**tsu-RA RNA-binding protein 8A in Drosophila melanogaster**

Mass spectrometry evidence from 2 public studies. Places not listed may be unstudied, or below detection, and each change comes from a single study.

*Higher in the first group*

• indirect flight muscles of adult Drosophila melanogaster | salm knockdown vs wild type | 1.9-fold (n=2)

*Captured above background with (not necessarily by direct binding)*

• immunoprecipitates from synaptosome preparations of adult Drosophila melanogaster heads | anti-BRP immunoprecipitation vs IgG control | 8.2-fold (n=4)

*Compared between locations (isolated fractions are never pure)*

• Drosophila melanogaster | jump muscle vs flight muscle | 2.2-fold higher (n=2)